ileS, Isoleucine--tRNA ligase in Staphylococcus aureus

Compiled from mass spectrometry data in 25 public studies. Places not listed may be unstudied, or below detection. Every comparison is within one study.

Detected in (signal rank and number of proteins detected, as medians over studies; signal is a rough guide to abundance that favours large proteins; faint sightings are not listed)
* cultured cells: rank 140 of 1300 (22 studies, middle half 88 to 220)

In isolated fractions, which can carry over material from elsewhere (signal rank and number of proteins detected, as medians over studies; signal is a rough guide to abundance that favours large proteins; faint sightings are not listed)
* cultured cells, insoluble fraction: rank 15 of 600 (1 study)
* cultured cells, cytoplasm: rank 85 of 730 (1 study)
* cultured cells, cell surface: rank 120 of 750 (1 study)
* cultured cells, culture medium: rank 140 of 590 (3 studies, 130 to 190)

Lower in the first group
* secreted proteins from Staphylococcus aureus USA300 LAC cultures grown in TSB; 16 h vs 3 h of growth: 3.2x (n=4)
* Staphylococcus aureus JE2 (MRSA) cultures grown on agar; growth in milk vs growth on BHI: 2.8x (n=5)
* Staphylococcus aureus JE2 (MRSA) cultures grown on agar; growth in milk vs growth on bovine serum: 3.1x (n=5)

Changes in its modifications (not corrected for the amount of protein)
* S599 phosphorylation (Q2FZ82): Staphylococcus aureus NCTC 8325 cells; acidic pH 5.5 vs pH 7.4, wild type: 2.3x higher (n=4)